== Sus scrofa DERL1 (Derlin) ==

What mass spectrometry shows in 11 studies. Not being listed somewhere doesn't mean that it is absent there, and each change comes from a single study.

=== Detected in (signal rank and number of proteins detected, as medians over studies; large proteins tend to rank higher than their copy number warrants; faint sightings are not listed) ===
  oocytes [#500 of 1700 (1 study)]
  liver [#1200 of 5600 (1 study)]
  lung [#1600 of 6100 (1 study)]
  pancreas [#1600 of 6000 (1 study)]
  ileum [#1200 of 3300 (1 study)]
  stomach pylorus [#1200 of 3000 (1 study)]
  duodenum [#1300 of 3500 (1 study)]
  lung [#1800 of 4600 (1 study)]
  IPEC-J2 cells [#1300 of 2000 (1 study)]
  pituitary gland [#2400 of 6400 (1 study)]
  breast [#1400 of 2200 (1 study)]
  IPEC-J2 cells (Sus scrofa with Salmonella enterica) [#1400 of 2100 (1 study)]
  longissimus dorsi muscle [#2800 of 5100 (1 study)]
  endometrium [#2800 of 5100 (1 study)]

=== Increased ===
  6 months vs 0 months old, large-body Lijiang pigs [longissimus dorsi muscle of large-body Lijiang pigs]: 2.1x (n=3)
  6 months vs 0 months old, small-body Lijiang pigs [longissimus dorsi muscle of small-body Lijiang pigs]: 2.8x (n=3)

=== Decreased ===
  endpoint after lavage and harmful ventilation vs before injury [lung biopsies of anaesthetised Yorkshire pigs]: 3.6x (n=2)